**Plasmodium falciparum PF3D7_0821700, Large ribosomal subunit protein eL22 [Q8IB51]**

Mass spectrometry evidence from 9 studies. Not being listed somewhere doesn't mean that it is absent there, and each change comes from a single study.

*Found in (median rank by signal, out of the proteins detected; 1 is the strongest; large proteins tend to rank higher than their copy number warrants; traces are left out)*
- cultured cells; no. 170 of 3500 (3 studies, 47 to 180)
- gametocytes; no. 280 of 4300 (1 study)
- stage V gametocytes; no. 320 of 2300 (1 study)
- asexual blood stage (Plasmodium falciparum with Homo sapiens); no. 530 of 5900 (1 study)
- cultured cells (Plasmodium falciparum with Homo sapiens); no. 410 of 2600 (1 study)

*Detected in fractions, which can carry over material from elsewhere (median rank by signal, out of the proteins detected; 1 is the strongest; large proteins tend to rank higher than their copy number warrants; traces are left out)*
- gametocytes, 45-60% sucrose fraction; no. 470 of 1700 (1 study)

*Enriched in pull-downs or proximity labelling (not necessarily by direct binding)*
- PF3D7_0306100-GFP pull-down vs control beads, in GFP-trap pull-downs from nuclear extract of mixed-stage asexual Plasmodium falciparum 3D7 parasites: 2.1x (n=4)
- PfSAMS-GFP-BirA pull-down vs wild-type NF54 control pull-down, in streptavidin pull-downs from schizont-stage Plasmodium falciparum NF54 parasites cultured in human erythrocytes: 3.2x (n=3)